## Homo sapiens SH3BP4 (SH3 domain-binding protein 4) (entries 1 to 274 of 548)

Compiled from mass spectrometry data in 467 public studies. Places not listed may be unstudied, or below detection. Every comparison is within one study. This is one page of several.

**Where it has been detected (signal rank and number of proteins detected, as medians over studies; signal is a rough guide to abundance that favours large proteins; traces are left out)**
* SNU-423 cells: #310 of 6600 (1 study)
* 1BR3-hTERT cells: #430 of 7400 (1 study)
* TIG-3 cells: #560 of 6700 (1 study)
* iPSC-derived astrocytes (Homo sapiens with JC polyomavirus): #630 of 7600 (1 study)
* hTERT RPE-1 cells: #630 of 7100 (3 studies, 540 to 2700)
* MDA-MB-231-LM2 cells: #650 of 5600 (1 study)
* proximal tubular epithelial cells: #720 of 6400 (1 study)
* MRC-5 cells (Homo sapiens with Simian adenovirus Y25 with Severe acute respiratory syndrome coronavirus 2): #730 of 5900 (1 study)
* foreskin fibroblasts: #920 of 7200 (1 study)
* MEL202 R625G-DEG cells: #990 of 7900 (1 study)
* VM-Cub-1 cells: #550 of 2400 (1 study)
* iPSC-derived neural cells: #1000 of 8300 (1 study)
* HFFF-TERT fibroblasts (Homo sapiens with Vaccinia virus): #950 of 6900 (2 studies, 940 to 970)
* BJ-5ta cells: #940 of 6400 (1 study)
* kidney tubular epithelial cells: #1100 of 9200 (1 study)
* HFFF-TERT fibroblasts: #1100 of 6900 (2 studies)
* Hs 578T cells: #980 of 5600 (2 studies, 760 to 1200)
* blood outgrowth endothelial cells: #1200 of 8300 (1 study)
* MRC-5 cells: #920 of 4700 (2 studies, 710 to 1100)
* osteoblasts: #1200 of 7100 (1 study)
* Hep3B2.1-7 cells: #1200 of 6600 (1 study)
* fibroblasts (Homo sapiens with Murine respirovirus): #1200 of 7300 (1 study)
* iPSC-derived neuronal cells: #1300 of 7600 (1 study)
* OMM2.5 cells: #840 of 3400 (1 study)
* SK-MEL-28 cells: #1600 of 11000 (1 study)
* IMR-90 cells: #1400 of 7500 (1 study)
* LX-2 cells: #1400 of 7300 (2 studies, 1000 to 1800)
* SK-BR-3 cells: #1200 of 5700 (2 studies, 620 to 1900)
* RCC4 cells: #1300 of 6300 (1 study)
* cardiac endothelial cells: #1600 of 8400 (1 study)
* bone marrow mesenchymal stem cells: #1300 of 5500 (2 studies)
* mesangial cells: #1400 of 6800 (1 study)
* HFFF2 cells: #1400 of 6700 (1 study)
* GAMG cells: #1500 of 7000 (2 studies, 1200 to 1700)
* prostate cancer organoids: #1500 of 7100 (1 study)
* osteosarcoma cells: #1600 of 7100 (1 study)
* SNU-387 cells: #1500 of 6300 (2 studies, 1200 to 1800)
* HCT-15 cells: #1400 of 5400 (1 study)
* LM2 cells: #1700 of 7400 (1 study)
* brain endothelial cells: #1900 of 8500 (1 study)
* kidney endothelial cells: #1900 of 8500 (1 study)
* NCH82 cells: #1000 of 2600 (1 study)
* K029A cells: #1700 of 6600 (1 study)
* fibroblasts: #1500 of 5700 (6 studies, 1300 to 2400)
* lung endothelial cells: #1900 of 8500 (1 study)
* pancreatic islets: #1400 of 4700 (1 study)
* A549 cells (Homo sapiens with Influenza A virus): #1900 of 8600 (3 studies, 1600 to 5200)
* cancer-associated fibroblasts: #1700 of 6700 (2 studies, 1500 to 1900)
* AC16 cells (Homo sapiens with Severe acute respiratory syndrome coronavirus 2): #1400 of 4400 (1 study)
* bone marrow mesenchymal progenitor cells: #1200 of 3500 (1 study)
* NB1 cells: #1900 of 8300 (2 studies, 1000 to 2800)
* adipose-derived stem cells: #1200 of 3100 (1 study)
* dental pulp stem cells: #1400 of 4400 (1 study)
* PSN1 cells: #2000 of 8900 (1 study)
* astrocytes: #1500 of 4800 (2 studies, 1200 to 1800)
* meningioma: #1000 of 2100 (1 study)
* glioblastoma primary cells: #1200 of 3200 (1 study)
* BT40 cells: #1500 of 4600 (1 study)
* HFFF-TERT fibroblasts (Homo sapiens with human cytomegalovirus): #1700 of 5800 (1 study)
* neural stem cells: #2000 of 8400 (2 studies, 1100 to 2900)
* N/TERT-1 keratinocytes: #1900 of 6900 (1 study)
* cholangiocytes: #2000 of 7500 (1 study)
* liver endothelial cells: #2100 of 8400 (1 study)
* 1321N1 cells: #2400 of 11000 (1 study)
* glioblastoma cells: #2000 of 7200 (3 studies, 1900 to 2600)
* low-grade serous ovarian cancer cells: #1300 of 3400 (1 study)
* ARPE-19 cells: #1900 of 6600 (2 studies, 1700 to 2100)
* skeletal muscle fibers: #1300 of 3200 (1 study)
* SU.86.86 cells: #2100 of 7900 (1 study)
* aortic endothelial cells: #1900 of 6100 (2 studies, 1600 to 2100)
* diffuse intrinsic pontine glioma cells: #1500 of 4100 (1 study)
* renal proximal tubular epithelial cells: #2100 of 7500 (1 study)
* giant cell tumor of bone cells: #2100 of 7000 (1 study)
* soleus muscle: #1900 of 5800 (1 study)
* A549-hACE2 cells (Homo sapiens with Severe acute respiratory syndrome coronavirus 2): #2100 of 6700 (1 study)
* KYSE-270 cells: #2300 of 8300 (1 study)
* Panc-1 cells: #2100 of 6600 (5 studies, 1000 to 3200)
* iPSC-derived astrocytes: #2100 of 6900 (3 studies, 1200 to 3100)
* U251 cells: #1900 of 5400 (3 studies, 1400 to 5400)
* renal proximal tubular epithelial cells (Homo sapiens with BK polyomavirus): #2200 of 7500 (1 study)
* embryoid bodies: #2200 of 7200 (1 study)
* mesenchymal stem cells: #2100 of 6900 (2 studies, 1600 to 2700)
* A549-hACE2 cells: #2100 of 6700 (1 study)
* DLD-1 cells: #1900 of 5600 (6 studies, 1400 to 3500)
* endothelial cells: #1700 of 4300 (1 study)
* endothelial colony forming cells: #2400 of 8300 (1 study)
* SK-MEL-147 cells: #2400 of 8000 (1 study)
* SNU-C5 cells (Homo sapiens with Escherichia coli): #2600 of 9100 (1 study)
* bone marrow stromal stem cells: #1600 of 3700 (1 study)
* SCC13 cells: #1800 of 4400 (1 study)
* BT-549 cells: #2300 of 7000 (3 studies, 1700 to 4100)
* astrocytes (Homo sapiens with Severe acute respiratory syndrome coronavirus 2): #2000 of 5600 (1 study)
* A-498 cells: #2400 of 7400 (1 study)
* lung microvascular endothelial cells: #1900 of 4600 (1 study)
* hepatic stellate cells: #2200 of 6400 (1 study)
* BT-20 cells: #2500 of 8100 (1 study)
* dermal fibroblasts: #2100 of 5700 (9 studies, middle half 1900 to 2600)
* D283 Med cells: #2700 of 9600 (1 study)
* NCI-H1568 cells: #2400 of 7200 (1 study)
* SNU-C5 cells: #2500 of 8000 (1 study)
* SF188 cells: #1500 of 2800 (1 study)
* H4 cells: #2100 of 5100 (1 study)
* Merkel cell carcinoma xenograft tumor (Homo sapiens with Mus musculus): #3000 of 11000 (1 study)
* glioblastoma stem cells: #1400 of 2500 (1 study)
* AGS cells: #2100 of 5300 (3 studies, 280 to 2400)
* SaOS-2 cells: #2100 of 5400 (2 studies, 1600 to 2600)
* MDA-MB-435 cells: #1300 of 2000 (1 study)
* astrocytes (Homo sapiens with Human immunodeficiency virus 1 with Severe acute respiratory syndrome coronavirus 2): #2200 of 5600 (1 study)
* brain microvascular endothelial cells: #2000 of 4900 (5 studies, 1800 to 2600)
* LPS141 cells: #2400 of 6600 (1 study)
* umbilical vein endothelial cells: #2300 of 5900 (3 studies, 1400 to 2800)
* HUVEC: #2400 of 6500 (5 studies, 1900 to 2800)
* LS180 cells: #3100 of 11000 (1 study)
* SK-OV-3 cells: #2100 of 4900 (1 study)
* mammary xenograft tumor (Homo sapiens with Mus musculus): #2700 of 8100 (1 study)
* urothelial cells: #2600 of 7500 (1 study)
* glioma stem cells: #2500 of 7000 (3 studies, 2000 to 3400)
* SUM159PT cells: #2400 of 6000 (4 studies, 720 to 2800)
* HFF-1 cells: #2200 of 5400 (3 studies, 1900 to 3100)
* GP2d cells: #2500 of 6700 (1 study)
* KM12L4a cells: #2300 of 5600 (1 study)
* low-grade serous ovarian carcinoma cell lines: #2300 of 5500 (1 study)
* dermal microvascular endothelial cells: #2600 of 6700 (2 studies, 2200 to 3000)
* urothelial cells (Homo sapiens with BK polyomavirus): #2700 of 7500 (1 study)
* kidney: #2500 of 6400 (1 study)
* KGN cells: #1900 of 3800 (2 studies, 1300 to 2500)
* iPSC-derived dopaminergic neurons: #3000 of 8800 (1 study)
* HFF-1 cells (Homo sapiens with Human betaherpesvirus 5): #2300 of 5100 (1 study)
* A549 cells (Homo sapiens with Simian adenovirus Y25 with Severe acute respiratory syndrome coronavirus 2): #2500 of 6400 (1 study)
* trophectoderm stem cells: #1700 of 3000 (1 study)
* induced neurons: #2800 of 7600 (3 studies, 2400 to 3000)
* MDA-MB-468 cells: #2600 of 6700 (3 studies, 1100 to 3700)
* cultured breast cell line: #2700 of 6900 (1 study)
* placenta barrier model: #2700 of 7000 (1 study)
* HaCaT cells (Homo sapiens with Human alphaherpesvirus 1): #2500 of 5800 (1 study)
* exocrine pancreas: #2700 of 6700 (1 study)
* coronary artery endothelial cells: #1900 of 3400 (2 studies, 1400 to 2500)
* U2OS cells: #2800 of 7000 (10 studies, middle half 2400 to 3000)
* embryonic stem cells: #3000 of 8000 (4 studies, 2300 to 4300)
* keratinocytes: #2300 of 4900 (1 study)
* skin fibroblasts: #2200 of 4400 (7 studies, 1500 to 3900)
* COR-L24 cells: #3100 of 8500 (1 study)
* pancreatic tumor: #3100 of 8200 (2 studies, 1500 to 4600)
* Mast97 cells: #3200 of 8700 (1 study)
* differentiated neural progenitor cells: #2600 of 5900 (1 study)
* WM239A cells: #2900 of 7200 (1 study)
* MDA-MB-231 cells: #2700 of 6200 (17 studies, middle half 1700 to 3200)
* RPE1 cells: #2500 of 5100 (2 studies, 1800 to 3200)
* synovial fibroblasts: #2700 of 6000 (1 study)
* HLE-B3 cells: #2400 of 4600 (1 study)
* neuroepithelial stem cells: #2000 of 3200 (1 study)
* PEO1 cells: #2800 of 6300 (1 study)
* LN-229 cells: #1900 of 2900 (1 study)
* colon goblet cells: #2900 of 6800 (1 study)
* NIH:OVCAR-3 cells: #2500 of 4900 (1 study)
* HepG2 cells: #3200 of 7800 (11 studies, middle half 2800 to 3600)
* KCNR cells: #3400 of 8700 (1 study)
* valve interstitial cells: #3100 of 7600 (1 study)
* trophoblast stem cells: #2600 of 5200 (2 studies, 2000 to 3300)
* EGI-1 cells: #2800 of 5800 (1 study)
* TT cells: #3300 of 8100 (1 study)
* ES-2 cells: #2500 of 4800 (1 study)
* iPSC-derived neurons: #3300 of 8100 (3 studies, 2800 to 3900)
* KM12 cells: #2700 of 5500 (2 studies, 2700 to 2800)
* BT-474 cells: #2800 of 5800 (4 studies, 520 to 3700)
* stem cell-derived cerebral organoids: #2700 of 5600 (1 study)
* liver sinusoidal endothelial cells: #3000 of 6800 (1 study)
* HMC3 cells: #3400 of 8100 (2 studies, 2900 to 3800)
* iPSC-derived cardiac cells: #3100 of 6800 (1 study)
* KURAMOCHI cells: #2700 of 5100 (1 study)
* MIA PaCa-2 cells: #3100 of 6500 (2 studies, 2100 to 4000)
* gastric cancer cell lines: #3300 of 7500 (1 study)
* melanoma cells: #3300 of 7400 (1 study)
* MelJuSo cells: #3100 of 6700 (1 study)
* U-87 MG cells: #3400 of 7900 (2 studies, 2800 to 4000)
* neural progenitor cells: #3300 of 7500 (2 studies, 3000 to 3600)
* QH cells: #2300 of 3500 (1 study)
* SW480 cells: #3300 of 7400 (6 studies, 1800 to 5100)
* iPS cells: #3300 of 7100 (2 studies, 3000 to 3600)
* meibomian gland carcinoma cells: #2400 of 3800 (1 study)
* 451Lu cells: #2400 of 4000 (1 study)
* HFFF-TERT fibroblasts (Homo sapiens with Human betaherpesvirus 5): #3300 of 7000 (2 studies, 1900 to 4600)
* HPAC cells: #3100 of 6100 (1 study)
* RPTEC/TERT1 cells: #2500 of 4000 (1 study)
* skeletal muscle myotubes: #2300 of 3600 (1 study)
* colon organoids: #3400 of 7500 (1 study)
* breast tumor: #3000 of 5700 (2 studies, 2500 to 3500)
* T47D cells: #3000 of 5600 (3 studies, 1700 to 4700)
* induced pluripotent stem cells: #3500 of 7800 (11 studies, middle half 3100 to 4400)
* EA.hy926 cells: #3500 of 7900 (2 studies, 3300 to 3800)
* HaCaT cells: #3700 of 8400 (3 studies, 2400 to 4900)
* dermal lymphatic endothelial cells: #2700 of 4600 (1 study)
* OVCAR-3 cells: #3700 of 8700 (2 studies, 2800 to 4600)
* bone marrow mesenchymal stromal cells: #3100 of 5800 (1 study)
* iPSC-derived endothelial cells: #3300 of 6700 (1 study)
* WaGa cells (Homo sapiens with Merkel cell polyomavirus): #2600 of 4200 (1 study)
* CHME3 cells: #2500 of 3800 (1 study)
* HCT116 cells: #3600 of 7800 (9 studies, middle half 3400 to 3800)
* iPSC-derived cardiomyocytes: #3300 of 6500 (3 studies, 2100 to 3300)
* PNT1A cells: #3000 of 5300 (1 study)
* tumor pericytes: #3100 of 5600 (1 study)
* HAP1 cells: #3500 of 7200 (8 studies, middle half 2800 to 4000)
* C-28/I2 cells: #2600 of 3800 (1 study)
* DAOY cells: #3200 of 5900 (2 studies, 2500 to 3900)
* cancer cell lines: #3400 of 6600 (1 study)
* BLM cells: #3700 of 7700 (1 study)
* HFFF2 cells (Homo sapiens with Human betaherpesvirus 5): #3500 of 6800 (1 study)
* luminal progenitor cells: #3200 of 5800 (1 study)
* EBC-1 cells: #3600 of 7100 (1 study)
* NCI-H660 cells: #4100 of 9500 (1 study)
* hESC-derived organoids: #3600 of 7200 (1 study)
* sperm: #3000 of 5000 (1 study)
* SCaBER cells: #3100 of 5400 (1 study)
* Flp-In T-REx 293 cells: #3900 of 8300 (1 study)
* HT-1080 cells: #4000 of 8500 (2 studies, 3300 to 4600)
* SK-MEL-239 cells: #2900 of 4700 (1 study)
* MCF10A cells: #3700 of 7200 (5 studies, 930 to 4800)
* brain organoids (Homo sapiens with Oropouche virus): #3100 of 5200 (1 study)
* transplanted colon organoids: #3600 of 6700 (1 study)
* LS174T cells: #3400 of 6000 (1 study)
* SKOV3-IP1 cells: #3500 of 6300 (1 study)
* iPSC-derived myoblasts: #3400 of 5700 (1 study)
* NCI-H1975 cells: #4000 of 7900 (1 study)
* induced hepatocytes: #3500 of 5900 (1 study)
* VL-17A cells: #3500 of 6100 (1 study)
* HEK293 cells: #4000 of 7700 (9 studies, middle half 3800 to 4700)
* cerebral organoids: #3800 of 6800 (5 studies, 2900 to 5100)
* A549-ACE2 cells (Homo sapiens with Severe acute respiratory syndrome coronavirus 2): #3500 of 6000 (2 studies, 3400 to 3700)
* CaOV3 cells: #3300 of 5000 (1 study)
* cortical organoids: #3200 of 4800 (1 study)
* MD55A3 cells: #4000 of 7700 (1 study)
* SH-SY5Y cells: #4300 of 8600 (8 studies, middle half 3000 to 4800)
* KM12C cells: #3800 of 6800 (1 study)
* Ishikawa cells: #3800 of 6800 (1 study)
* lung: #4600 of 9800 (2 studies, 3600 to 5600)
* A549-ACE2 cells: #3600 of 6000 (2 studies, 3500 to 3700)
* LNCaP cells: #4400 of 8800 (1 study)
* fibroblasts (Homo sapiens with Human betaherpesvirus 5): #3900 of 6900 (1 study)
* MCF7 cells: #4100 of 7600 (8 studies, middle half 3400 to 4800)
* A549 cells: #4000 of 7300 (18 studies, middle half 3000 to 4300)
* bladder cancer cell lines: #3300 of 4900 (1 study)
* Panc 10.05 cells: #3500 of 5500 (1 study)
* Huh7 cells (Homo sapiens with Severe acute respiratory syndrome coronavirus 2): #4200 of 7600 (1 study)
* QBI-293 cells: #4000 of 7000 (1 study)
* Calu-3 cells (Homo sapiens with Severe acute respiratory syndrome coronavirus 2): #4100 of 7400 (3 studies, 4000 to 4800)
* IGROV1 cells: #3500 of 5200 (1 study)
* T-REx-293 cells: #4600 of 8900 (1 study)
* Ewing sarcoma xenograft tumors (Homo sapiens with Mus musculus): #3600 of 5600 (1 study)
* granulosa cells: #3700 of 5700 (1 study)
* A549-ACE2 cells (Homo sapiens with Severe acute respiratory syndrome-related coronavirus): #3700 of 5700 (1 study)
* pancreas: #3600 of 5500 (2 studies, 2800 to 4300)
* KM12SM cells: #4000 of 6700 (1 study)
* A431 cells: #4300 of 8000 (2 studies, 3400 to 5300)
* 293T cells (Homo sapiens with Severe acute respiratory syndrome coronavirus 2): #4300 of 7600 (1 study)
* 293T cells: #4300 of 7600 (1 study)
* head and neck squamous cell carcinoma tumor: #4700 of 9200 (1 study)
* iPSC-derived retinal pigment epithelium: #4300 of 7600 (1 study)
* SK-N-BE(2) cells: #3700 of 5600 (1 study)
* medulloblastoma: #4300 of 7700 (2 studies, 3200 to 5400)
* A375 cells: #4600 of 8500 (2 studies, 3800 to 5400)
* A549 cells (Homo sapiens with Influenza B virus): #3700 of 5300 (1 study)
* SW620 cells: #4100 of 6800 (3 studies, 4000 to 5000)
* Huh7 cells: #4500 of 7900 (6 studies, 2900 to 5300)
* HT-29 cells: #4600 of 8300 (4 studies, 4400 to 5100)
* colorectal cancer organoids: #4100 of 6300 (2 studies, 3900 to 4200)
* SK-MEL-2 cells: #4200 of 6600 (1 study)
* Caco-2 cells (Homo sapiens with Severe acute respiratory syndrome coronavirus 2): #4100 of 6300 (2 studies, 3200 to 5000)
* cardiac organoids: #4200 of 6600 (1 study)
* HCCLM3 cells: #4000 of 5800 (1 study)
* MFM223 and MDA-MB-231 cells: #4300 of 6900 (1 study)
* Calu-3 cells: #4500 of 7400 (2 studies, 4100 to 4800)
* SW1990 cells: #4400 of 7000 (1 study)
* PC-3 cells: #4600 of 7700 (2 studies, 3900 to 5300)
* AsPC-1 cells: #4300 of 6700 (1 study)